== Protein content of the heart in lean ZSF1 rats [1-315 of 1893] ==

Whole heart tissue was taken from lean ZSF1 rats, an F1 hybrid of Zucker diabetic fatty and spontaneously hypertensive heart failure rats, at about 20 weeks of age after feeding on a standard Purina chow. Lean ZSF1 animals share almost the same genetic background as their obese counterparts but do not develop obesity, diabetes or heart failure with preserved ejection fraction, so they serve as the reference heart in this model. Proteins were quantified by label-free mass spectrometry.

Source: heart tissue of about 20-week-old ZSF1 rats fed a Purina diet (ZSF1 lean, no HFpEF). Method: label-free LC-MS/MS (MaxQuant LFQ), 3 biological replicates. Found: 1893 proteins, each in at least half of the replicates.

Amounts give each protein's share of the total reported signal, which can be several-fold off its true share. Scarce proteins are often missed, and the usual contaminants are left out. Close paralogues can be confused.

Myosin-6 (Myh6) [G3V885]: 12%; Actin, alpha cardiac muscle 1 (Actc1) [P68035]: 2.8%; Myosin-7 (Myh7) [P02564]: 2.3%; Tropomyosin alpha-1 chain (Tpm1) [P04692]: 2%; ATP synthase F(1) complex catalytic subunit beta, mitochondrial (Atp5f1b) [P10719]: 1.9%; Myosin-binding protein C, cardiac-type (Mybpc3) [P56741]: 1.7%; ATP synthase F(1) complex subunit alpha, mitochondrial (Atp5f1a) [P15999]: 1.7%; Aconitate hydratase, mitochondrial (Aco2) [Q9ER34]: 1.4%; Actinin alpha 2 (Actn2) [D3ZCV0]: 1.4%; ADP/ATP translocase 1 (Slc25a4) [Q05962]: 1.3%; Isocitrate dehydrogenase [NADP], mitochondrial (Idh2) [P56574]: 1.1%; Myomesin 2 (Myom2) [G3V7K1]: 1.1%; L-lactate dehydrogenase B chain (Ldhb) [P42123]: 1.1%; Malate dehydrogenase, mitochondrial (Mdh2) [P04636]: 1.1%; Glyceraldehyde-3-phosphate dehydrogenase (Gapdh) [P04797]: 1.1%; Long-chain specific acyl-CoA dehydrogenase, mitochondrial (Acadl) [P15650]: 1.1%; Myosin light chain 3 (Myl3) [P16409]: 0.96%; Cytochrome b-c1 complex subunit 2, mitochondrial (Uqcrc2) [P32551]: 0.89%; Aspartate aminotransferase, mitochondrial (Got2) [P00507]: 0.83%; NAD(P) transhydrogenase, mitochondrial (Nnt) [Q5BJZ3]: 0.83%.
Desmin (Des) [P48675]: 0.8%; 3-ketoacyl-CoA thiolase, mitochondrial (Acaa2) [P13437]: 0.8%; Myoglobin (Mb) [Q9QZ76]: 0.77%; Albumin (Alb) [P02770]: 0.76%; Sarcoplasmic/endoplasmic reticulum calcium ATPase 2 (Atp2a2) [P11507]: 0.74%; Fatty acid-binding protein, heart (Fabp3) [P07483]: 0.74%; 2-oxoglutarate dehydrogenase complex component E1 (Ogdh) [Q5XI78]: 0.69%; Troponin T, cardiac muscle (Tnnt2) [P50753]: 0.69%; Myomesin-1 (Myom1) [A0A0G2K5P5]: 0.68%; Malate dehydrogenase, cytoplasmic (Mdh1) [O88989]: 0.67%; Creatine kinase M-type (Ckm) [P00564]: 0.66%; Hemoglobin subunit beta-1 (Hbb) [P02091]: 0.64%; Glycogen phosphorylase, muscle form (Pygm) [P09812]: 0.61%; Trifunctional enzyme subunit alpha, mitochondrial (Hadha) [Q64428]: 0.58%; Creatine kinase S-type, mitochondrial (Ckmt2) [P09605]: 0.57%; Fructose-bisphosphate aldolase A (Aldoa) [P05065]: 0.56%; Myosin regulatory light chain 2, ventricular/cardiac muscle isoform (Myl2) [P08733]: 0.56%; Acetyl-CoA acetyltransferase, mitochondrial (Acat1) [P17764]: 0.55%; Alpha-enolase (Eno1) [P04764]: 0.54%; Hemoglobin subunit alpha-1/2 (Hba1) [P01946]: 0.54%.
Aspartate aminotransferase, cytoplasmic (Got1) [P13221]: 0.54%; Pyruvate kinase PKM (Pkm) [P11980]: 0.53%; NADH-ubiquinone oxidoreductase 75 kDa subunit, mitochondrial (Ndufs1) [Q66HF1]: 0.53%; Succinate dehydrogenase [ubiquinone] flavoprotein subunit, mitochondrial (Sdha) [Q920L2]: 0.48%; Heat shock cognate 71 kDa protein (Hspa8) [P63018]: 0.46%; Cytochrome b-c1 complex subunit 1, mitochondrial (Uqcrc1) [Q68FY0]: 0.46%; 60 kDa heat shock protein, mitochondrial (Hspd1) [P63039]: 0.44%; Very long-chain specific acyl-CoA dehydrogenase, mitochondrial (Acadvl) [P45953]: 0.44%; Electron transfer flavoprotein subunit alpha, mitochondrial (Etfa) [P13803]: 0.43%; Plectin (Plec) [Q6S3A4]: 0.43%; Methylmalonate-semialdehyde/malonate-semialdehyde dehydrogenase [acylating], mitochondrial (Aldh6a1) [Q02253]: 0.41%; Hydroxyacyl-coenzyme A dehydrogenase, mitochondrial (Hadh) [Q9WVK7]: 0.4%; Phosphoglycerate kinase 1 (Pgk1) [P16617]: 0.4%; Trifunctional enzyme subunit beta, mitochondrial (Hadhb) [Q60587]: 0.4%; ATP synthase peripheral stalk subunit b, mitochondrial (Atp5pb) [P19511]: 0.4%; Long-chain-fatty-acid--CoA ligase 1 (Acsl1) [P18163]: 0.39%; ATP synthase F(1) complex subunit gamma, mitochondrial (Atp5f1c) [P35435]: 0.37%; MICOS complex subunit Mic60 (Immt) [Q3KR86]: 0.37%; Dihydrolipoyl dehydrogenase, mitochondrial (Dld) [Q6P6R2]: 0.36%; Succinyl-CoA:3-ketoacid coenzyme A transferase 1, mitochondrial (Oxct1) [B2GV06]: 0.36%.
Nebulette (Nebl) [A0A0G2JWS2]: 0.34%; Filamin-C (Flnc) [D3ZHA0]: 0.33%; Succinyl-CoA ligase subunit beta (Sucla2) [F1LM47]: 0.32%; Dihydrolipoyllysine-residue acetyltransferase component of pyruvate dehydrogenase complex, mitochondrial (Dlat) [P08461]: 0.32%; Pyruvate dehydrogenase E1 component subunit alpha, somatic form, mitochondrial (Pdha1) [P26284]: 0.32%; Alpha-crystallin B chain (Cryab) [P23928]: 0.31%; Pyruvate dehydrogenase E1 component subunit beta, mitochondrial (Pdhb) [P49432]: 0.31%; Non-selective voltage-gated ion channel VDAC1 (Vdac1) [Q9Z2L0]: 0.31%; Vinculin (Vcl) [P85972]: 0.3%; Elongation factor 1-alpha 2 (Eef1a2) [P62632]: 0.29%; ES1 protein homolog, mitochondrial (P56571): 0.28%; Elongation factor Tu, mitochondrial (Tufm) [P85834]: 0.28%; A0A0G2QC06: 0.28%; Spectrin alpha chain, non-erythrocytic 1 (Sptan1) [P16086]: 0.28%; Solute carrier family 25 member 3 (Slc25a3) [P16036]: 0.28%; Citrate synthase, mitochondrial (Cs) [Q8VHF5]: 0.28%; Short-chain specific acyl-CoA dehydrogenase, mitochondrial (Acads) [P15651]: 0.28%; Heat shock protein HSP 90-beta (Hsp90ab1) [P34058]: 0.27%; ATP synthase peripheral stalk subunit OSCP, mitochondrial (Atp5po) [Q06647]: 0.27%; Electron transfer flavoprotein-ubiquinone oxidoreductase, mitochondrial (Etfdh) [Q6UPE1]: 0.27%.
Triosephosphate isomerase (Tpi1) [P48500]: 0.26%; Superoxide dismutase [Mn], mitochondrial (Sod2) [P07895]: 0.26%; Cytochrome b-c1 complex subunit Rieske, mitochondrial (Uqcrfs1) [P20788]: 0.26%; NADH dehydrogenase [ubiquinone] 1 alpha subcomplex subunit 9, mitochondrial (Ndufa9) [Q5BK63]: 0.26%; Desmoplakin (Dsp) [F1LMV6]: 0.25%; Fumarate hydratase, mitochondrial (Fh) [P14408]: 0.25%; Calsequestrin-2 (Casq2) [P51868]: 0.25%; aldehyde dehydrogenase (NAD(+)) (Aldh2) [F1LN88]: 0.25%; AHNAK nucleoprotein (Ahnak) [A0A0G2JUA5]: 0.25%; Stress-70 protein, mitochondrial (Hspa9) [P48721]: 0.25%; L-lactate dehydrogenase A chain (Ldha) [P04642]: 0.24%; Troponin I, cardiac muscle (Tnni3) [P23693]: 0.24%; Beta-enolase (Eno3) [P15429]: 0.24%; Tubulin beta-4B chain (Tubb4b) [Q6P9T8]: 0.24%; Mitochondrial 2-oxoglutarate/malate carrier protein (Slc25a11) [P97700]: 0.24%; Acyl-coenzyme A thioesterase 2, mitochondrial (Acot2/Acot1) [O55171]: 0.23%; Electron transfer flavoprotein subunit beta (Etfb) [Q68FU3]: 0.23%; Amine oxidase [flavin-containing] A (Maoa) [P21396]: 0.22%; LIM domain binding 3 (Ldb3) [A0A096MJ01]: 0.22%; Spectrin beta chain (Sptbn1) [G3V6S0]: 0.22%.
Laminin subunit alpha 2 (Lama2) [F1M614]: 0.22%; Myosin-4 (Myh4) [Q29RW1]: 0.22%; Succinate--CoA ligase [ADP/GDP-forming] subunit alpha, mitochondrial (Suclg1) [P13086]: 0.22%; Glucose-6-phosphate isomerase (Gpi) [Q6P6V0]: 0.2%; Carnitine O-palmitoyltransferase 2, mitochondrial (Cpt2) [P18886]: 0.2%; Phosphoglycerate mutase 2 (Pgam2) [P16290]: 0.2%; Nucleoside diphosphate kinase B (Nme2) [P19804]: 0.19%; NADH dehydrogenase [ubiquinone] flavoprotein 1, mitochondrial (Ndufv1) [Q5XIH3]: 0.19%; Isocitrate dehydrogenase [NAD] subunit alpha, mitochondrial (Idh3a) [Q99NA5]: 0.19%; Superoxide dismutase [Cu-Zn] (Sod1) [P07632]: 0.18%; Dihydrolipoyllysine-residue succinyltransferase component of 2-oxoglutarate dehydrogenase complex, mitochondrial (Dlst) [Q01205]: 0.18%; 3-hydroxyacyl-CoA dehydrogenase type-2 (Hsd17b10) [O70351]: 0.18%; Alpha-1-inhibitor 3 (A1i3) [P14046]: 0.18%; Cytochrome c, somatic (Cycs) [P62898]: 0.18%; NADH dehydrogenase [ubiquinone] iron-sulfur protein 2, mitochondrial (Ndufs2) [Q641Y2]: 0.18%; Phosphoglucomutase-1 (Pgm1) [P38652]: 0.18%; Collagen alpha-1(VI) chain (Col6a1) [D3ZUL3]: 0.17%; Tubulin alpha-4A chain (Tuba4a) [Q5XIF6]: 0.17%; Isovaleryl-CoA dehydrogenase, mitochondrial (Ivd) [P12007]: 0.17%; Alpha-1,4 glucan phosphorylase (Pygb) [G3V6Y6]: 0.17%.
Elongation factor 2 (Eef2) [P05197]: 0.17%; Non-selective voltage-gated ion channel VDAC2 (Vdac2) [P81155]: 0.16%; Propionyl-CoA carboxylase alpha chain, mitochondrial (Pcca) [A0A0G2K401]: 0.16%; Histone H2B type 1 (Hist1h2bl) [Q00715]: 0.16%; ATP-dependent 6-phosphofructokinase, muscle type (Pfkm) [P47858]: 0.16%; Sodium/potassium-transporting ATPase subunit alpha-1 (Atp1a1) [P06685]: 0.15%; Caveolae associated protein 1 (Cavin1) [G3V8L9]: 0.15%; Laminin subunit gamma-1 (Lamc1) [F1MAA7]: 0.15%; Enoyl-CoA hydratase, mitochondrial (Echs1) [P14604]: 0.15%; Dystrophin (Dmd) [P11530]: 0.15%; Carnitine O-acetyltransferase (Crat) [Q704S8]: 0.15%; Isocitrate dehydrogenase [NAD] subunit beta, mitochondrial (Idh3B) [Q68FX0]: 0.15%; Obscurin, cytoskeletal calmodulin and titin-interacting RhoGEF (Obscn) [A0A0G2JUP3]: 0.15%; Actin, cytoplasmic 2 (Actg1) [P63259]: 0.15%; Cytochrome c-1 (Cyc1) [D3ZFQ8]: 0.15%; Electrogenic aspartate/glutamate antiporter SLC25A12, mitochondrial (Slc25a12) [F1LX07]: 0.14%; Carnitine O-palmitoyltransferase 1, muscle isoform (Cpt1b) [Q63704]: 0.14%; Glycogen debranching enzyme (Agl) [D4AEH9]: 0.13%; Complement C3 (C3) [P01026]: 0.13%; Prelamin-A/C (Lmna) [P48679]: 0.13%.
ATP synthase peripheral stalk subunit d, mitochondrial (Atp5pd) [P31399]: 0.13%; Fatty acid-binding protein, adipocyte (Fabp4) [P70623]: 0.13%; Medium-chain specific acyl-CoA dehydrogenase, mitochondrial (Acadm) [P08503]: 0.13%; NADH dehydrogenase [ubiquinone] iron-sulfur protein 3, mitochondrial (Ndufs3) [D3ZG43]: 0.13%; Cytochrome c oxidase subunit 2 (Mt-co2) [P00406]: 0.13%; H1.2 linker histone, cluster member (H1f2) [A0A0G2K654]: 0.12%; Thioredoxin-dependent peroxide reductase, mitochondrial (Prdx3) [Q9Z0V6]: 0.12%; Medium-chain acyl-CoA ligase ACSF2, mitochondrial (Acsf2) [Q499N5]: 0.12%; Annexin A5 (Anxa5) [P14668]: 0.12%; Ryanodine receptor 2 (Ryr2) [B0LPN4]: 0.12%; Tripartite motif-containing protein 72 (Trim72) [A0JPQ4]: 0.12%; Annexin A6 (Anxa6) [P48037]: 0.12%; Delta(3,5)-Delta(2,4)-dienoyl-CoA isomerase, mitochondrial (Ech1) [Q62651]: 0.12%; Apoptosis-inducing factor 1, mitochondrial (Aifm1) [Q9JM53]: 0.12%; Heparan sulfate proteoglycan 2 (Hspg2) [F1LTJ5]: 0.12%; Cytochrome c oxidase subunit 4 isoform 1, mitochondrial (Cox4i1) [P10888]: 0.12%; Alpha-actinin-4 (Actn4) [Q9QXQ0]: 0.12%; NADH dehydrogenase [ubiquinone] 1 alpha subcomplex subunit 10, mitochondrial (Ndufa10) [Q561S0]: 0.12%; Titin (Ttn) [D4A8Y1]: 0.12%; Sarcalumenin (Srl) [F1LWG8]: 0.11%.
Glutamate dehydrogenase 1, mitochondrial (Glud1) [P10860]: 0.11%; Alpha-1-macroglobulin (A1m) [Q63041]: 0.11%; Collagen type VI alpha 2 chain (Col6a2) [F1LNH3]: 0.11%; A0A0G2JVQ1: 0.11%; Slc25a20 [Q66HP8]: 0.11%; Acetyl-coenzyme A synthetase (Acss1) [D3ZZN3]: 0.11%; Histone H4 (H4c2) [P62804]: 0.11%; Methylcrotonoyl-CoA carboxylase subunit alpha, mitochondrial (Mccc1) [Q5I0C3]: 0.11%; Vimentin (Vim) [P31000]: 0.1%; Tropomyosin 3 (Tpm3) [A0A140TAF0]: 0.1%; [histone H3]-lysine(4) N-trimethyltransferase (Smyd1) [D4A3D2]: 0.1%; Phosphatidylethanolamine-binding protein 1 (Pebp1) [P31044]: 0.1%; Myozenin 2 (Myoz2) [A0A0G2KAQ5]: 0.1%; Hydroxysteroid dehydrogenase-like protein 2 (Hsdl2) [Q4V8F9]: 0.1%; PDZ and LIM domain protein 5 (Pdlim5) [Q62920]: 0.097%; Myosin-9 (Myh9) [Q62812]: 0.094%; Leucine-rich PPR motif-containing protein, mitochondrial (Lrpprc) [F1LM33]: 0.092%; Prohibitin-2 (Phb2) [Q5XIH7]: 0.092%; Troponin C, slow skeletal and cardiac muscles (Tnnc1) [Q4PP99]: 0.092%; Endoplasmic reticulum chaperone BiP (Hspa5) [P06761]: 0.092%.
Cytoplasmic dynein 1 heavy chain 1 (Dync1h1) [P38650]: 0.091%; Cysteine and glycine-rich protein 3 (Csrp3) [P50463]: 0.088%; Perilipin 4 (Plin4) [M0R7S5]: 0.087%; Heat shock protein beta-6 (Hspb6) [P97541]: 0.087%; Hexokinase-1 (Hk1) [P05708]: 0.086%; Decorin (Dcn) [Q01129]: 0.086%; Pccb [Q68FZ8]: 0.086%; Clathrin heavy chain 1 (Cltc) [P11442]: 0.085%; Dihydrolipoamide acetyltransferase component of pyruvate dehydrogenase complex (Dbt) [B2GV15]: 0.085%; Methylcrotonoyl-CoA carboxylase beta chain, mitochondrial (Mccc2) [Q5XIT9]: 0.082%; Sorting and assembly machinery component 50 homolog (Samm50) [Q6AXV4]: 0.081%; Non-selective voltage-gated ion channel VDAC3 (Vdac3) [Q9R1Z0]: 0.081%; Flna [C0JPT7]: 0.08%; Enoyl-CoA delta isomerase 2 (Eci2) [Q5XIC0]: 0.079%; Dynamin-like GTPase OPA1, mitochondrial (Opa1) [Q2TA68]: 0.079%; Aldo-keto reductase family 1 member B1 (Akr1b1) [P07943]: 0.079%; Talin 2 (Tln2) [D3ZA84]: 0.079%; NDRG family member 2 (Ndrg2) [A0A0G2JSU4]: 0.079%; Transitional endoplasmic reticulum ATPase (Vcp) [P46462]: 0.078%; EH domain-containing protein 2 (Ehd2) [Q4V8H8]: 0.078%.
Adenylate kinase isoenzyme 1 (Ak1) [P39069]: 0.078%; Protein-glutamine gamma-glutamyltransferase 2 (Tgm2) [Q9WVJ6]: 0.077%; Cytochrome c oxidase subunit 5A, mitochondrial (Cox5a) [P11240]: 0.077%; Junction plakoglobin (Jup) [Q6P0K8]: 0.076%; Isocitrate dehydrogenase [NAD] subunit gamma 1, mitochondrial (Idh3g) [P41565]: 0.076%; ATP synthase F(1) complex subunit delta, mitochondrial (Atp5f1d) [P35434]: 0.075%; 2,4-dienoyl-CoA reductase [(3E)-enoyl-CoA-producing], mitochondrial (Decr1) [Q64591]: 0.074%; Parkinson disease protein 7 homolog (Park7) [O88767]: 0.074%; Laminin subunit beta-1 (Lamb1) [D3ZQN7]: 0.074%; Complex I assembly factor ACAD9, mitochondrial (Acad9) [B1WC61]: 0.073%; Tensin 1 (Tns1) [F1LN42]: 0.073%; Nidogen 1 (Nid1) [F1LM84]: 0.073%; Ubiquitin-ribosomal protein eL40 fusion protein (Uba52/Rps27a/Ubb/…) [P62986]: 0.072%; Electrogenic aspartate/glutamate antiporter SLC25A13, mitochondrial (Slc25a13) [F1LZW6]: 0.071%; Cytochrome c oxidase subunit 5B, mitochondrial (Cox5b) [P12075]: 0.071%; D3Z874: 0.07%; 14-3-3 protein gamma (Ywhag) [P61983]: 0.069%; Succinate dehydrogenase [ubiquinone] iron-sulfur subunit, mitochondrial (Sdhb) [P21913]: 0.069%; Creatine kinase B-type (Ckb) [P07335]: 0.069%; 10 kDa heat shock protein, mitochondrial (Hspe1) [P26772]: 0.069%.
Peroxiredoxin-5, mitochondrial (Prdx5) [Q9R063]: 0.068%; Enoyl-CoA delta isomerase 1, mitochondrial (Eci1) [P23965]: 0.067%; Hypoxanthine-guanine phosphoribosyltransferase (Hprt1) [P27605]: 0.066%; 3-hydroxyisobutyrate dehydrogenase, mitochondrial (Hibadh) [P29266]: 0.066%; Catenin alpha-1 (Ctnna1) [Q5U302]: 0.066%; Talin 1 (Tln1) [G3V852]: 0.066%; Dehydrogenase/reductase SDR family member 4 (Dhrs4) [Q8VID1]: 0.065%; 4-trimethylaminobutyraldehyde dehydrogenase (Aldh9a1) [Q9JLJ3]: 0.065%; Succinyl-CoA ligase subunit beta (Suclg2) [F1LPV8]: 0.064%; Peroxiredoxin-2 (Prdx2) [P35704]: 0.064%; Methanethiol oxidase (Selenbp1) [Q8VIF7]: 0.063%; Glycerol-3-phosphate dehydrogenase [NAD(+)], cytoplasmic (Gpd1) [O35077]: 0.063%; 2-oxoisovalerate dehydrogenase subunit alpha, mitochondrial (Bckdha) [P11960]: 0.063%; Laminin subunit beta-2 (Lamb2) [P15800]: 0.063%; WD repeat-containing protein 1 (Wdr1) [Q5RKI0]: 0.061%; Prohibitin 1 (Phb1) [P67779]: 0.061%; Glioblastoma amplified sequence (Nipsnap2) [Q5RK08]: 0.061%; Moesin (Msn) [O35763]: 0.058%; CDGSH iron-sulfur domain-containing protein 1 (Cisd1) [B0K020]: 0.058%; Rab GDP dissociation inhibitor beta (Gdi2) [P50399]: 0.058%.
Ndufs7 [Q5RJN0]: 0.057%; Dihydrolipoamide acetyltransferase component of pyruvate dehydrogenase complex (Pdhx) [A0A0G2JZH8]: 0.057%; Cytochrome c oxidase subunit 7B, mitochondrial (Cox7b) [P80431]: 0.056%; D-beta-hydroxybutyrate dehydrogenase, mitochondrial (Bdh1) [P29147]: 0.055%; Heat shock protein beta-1 (Hspb1) [P42930]: 0.055%; NADH dehydrogenase [ubiquinone] 1 alpha subcomplex subunit 11 (Ndufa11) [Q80W89]: 0.055%; Malic enzyme (Me3) [F1M5N4]: 0.054%; Alpha-1-antiproteinase (Serpina1) [P17475]: 0.054%; NADH dehydrogenase [ubiquinone] 1 subunit C2 (Ndufc2) [Q5PQZ9]: 0.054%; 14-3-3 protein epsilon (Ywhae) [P62260]: 0.053%; Peroxiredoxin-6 (Prdx6) [O35244]: 0.053%; 3-hydroxyisobutyryl-CoA hydrolase, mitochondrial (Hibch) [Q5XIE6]: 0.052%; Microtubule-associated protein (Map4) [A0A0G2JW88]: 0.052%; NADH dehydrogenase [ubiquinone] 1 beta subcomplex subunit 11, mitochondrial (Ndufb11) [D4A7L4]: 0.052%; Carbonic anhydrase 1 (Ca1) [B0BNN3]: 0.051%; Sorbin and SH3 domain containing 1 (Sorbs1) [F1M8Z8]: 0.051%; Hemoglobin subunit beta-2 (P11517): 0.051%; Histidine rich calcium binding protein (Hrc) [G3V8S6]: 0.05%; ATP synthase F(0) complex subunit f, mitochondrial (Atp5mf) [D3ZAF6]: 0.049%; Collagen alpha-1(I) chain (Col1a1) [P02454]: 0.049%.
Profilin-1 (Pfn1) [P62963]: 0.049%; Catalase (Cat) [P04762]: 0.049%; Myosin-3 (Myh3) [P12847]: 0.047%; Sorbin and SH3 domain containing 2 (Sorbs2) [F1LPM3]: 0.047%; ADP/ATP translocase 2 (Slc25a5) [Q09073]: 0.046%; Myosin-11 (Myh11) [Q63862]: 0.046%; Thioredoxin reductase 2, mitochondrial (Txnrd2) [Q9Z0J5]: 0.046%; Protein FAM162A (Fam162a) [Q4QQV3]: 0.046%; Acyl-CoA thioesterase 13 (Acot13) [D3ZA93]: 0.045%; Nascent polypeptide associated complex subunit alpha (Naca) [M0R9L0]: 0.045%; Bifunctional glutamate/proline--tRNA ligase (Eprs1) [A0A0G2JZI2]: 0.045%; EH domain-containing protein 1 (Ehd1) [Q641Z6]: 0.044%; Protein disulfide-isomerase A3 (Pdia3) [P11598]: 0.043%; Transthyretin (Ttr) [P02767]: 0.043%; Heat shock protein HSP 90-alpha (Hsp90aa1) [P82995]: 0.043%; Hemopexin (Hpx) [P20059]: 0.043%; Fibrinogen alpha chain (Fga) [P06399]: 0.043%; UTP--glucose-1-phosphate uridylyltransferase (Ugp2) [Q4V8I9]: 0.043%; NADH dehydrogenase [ubiquinone] 1 alpha subcomplex subunit 7 (Ndufa7) [A9UMV9]: 0.042%; Ubiquinone biosynthesis protein COQ9, mitochondrial (Coq9) [Q68FT1]: 0.042%.
Cytochrome b-c1 complex subunit 8 (Uqcrq) [Q7TQ16]: 0.042%; Mitochondrial pyruvate carrier 2 (Mpc2) [P38718]: 0.042%; Plakophilin-2 (Pkp2) [F1M7L9]: 0.042%; Dihydropyrimidinase-related protein 2 (Dpysl2) [P47942]: 0.042%; Bifunctional purine biosynthesis protein ATIC (Atic) [O35567]: 0.042%; Cysteine-rich protein 2 (Crip2) [P36201]: 0.042%; Unconventional myosin-Ic (Myo1c) [Q63355]: 0.042%; Cytochrome c oxidase subunit 6C-2 (Cox6c2) [P11951]: 0.041%; Carbonic anhydrase 2 (Ca2) [P27139]: 0.041%; Glutathione peroxidase 1 (Gpx1) [P04041]: 0.041%; Erythrocyte membrane protein band 4.1-like 2 (Epb41l2) [D3ZM69]: 0.041%; ATP synthase F(0) complex subunit k, mitochondrial (Atp5mk) [Q9JJW3]: 0.041%; Fibrinogen beta chain (Fgb) [P14480]: 0.04%; Cytochrome c oxidase subunit 7A2, mitochondrial (Cox7a2) [P35171]: 0.039%; Fibrinogen gamma chain (Fgg) [P02680]: 0.039%; Peptidyl-prolyl cis-trans isomerase F, mitochondrial (Ppif) [P29117]: 0.039%; Ig gamma-2A chain C region (Igg-2a) [P20760]: 0.039%; Aminopeptidase (Npepps) [F1M9V7]: 0.039%; NADH dehydrogenase [ubiquinone] 1 alpha subcomplex subunit 12 (Ndufa12) [F1LXA0]: 0.039%; NADH dehydrogenase [ubiquinone] iron-sulfur protein 4, mitochondrial (Ndufs4) [Q5XIF3]: 0.039%.
Lon protease homolog, mitochondrial (Lonp1) [Q924S5]: 0.039%; Annexin A2 (Anxa2) [Q07936]: 0.038%; Synaptopodin-2 (Synpo2) [D4A702]: 0.038%; Endoplasmin (Hsp90b1) [Q66HD0]: 0.038%; Isoleucine--tRNA ligase, mitochondrial (Iars2) [A0A0G2K261]: 0.038%; Ubiquitin-like modifier-activating enzyme 1 (Uba1) [Q5U300]: 0.038%; Four and a half LIM domains protein 2 (Fhl2) [O35115]: 0.038%; Telomerase protein component 1 (Tep1) [O08653]: 0.037%; High mobility group protein B1 (Hmgb1) [P63159]: 0.037%; Methylmalonyl-CoA mutase, mitochondrial (Mmut) [D3ZKG1]: 0.036%; cAMP-dependent protein kinase type I-alpha regulatory subunit (Prkar1a) [P09456]: 0.035%; Bag3 [Q5U2U8]: 0.035%; Heterogeneous nuclear ribonucleoproteins A2/B1 (Hnrnpa2b1) [A7VJC2]: 0.035%; Delta-1-pyrroline-5-carboxylate dehydrogenase, mitochondrial (Aldh4a1) [P0C2X9]: 0.035%; Protein disulfide-isomerase (P4hb) [P04785]: 0.035%.

Sarcomeric proteins lead the list, with cardiac myosin heavy chain (Myh6) far ahead, followed by actin, tropomyosin and myosin-binding protein C, alongside ATP synthase, TCA-cycle and fatty acid oxidation enzymes that reflect the heart's heavy reliance on mitochondrial energy production. Albumin and haemoglobin come from blood retained in the tissue.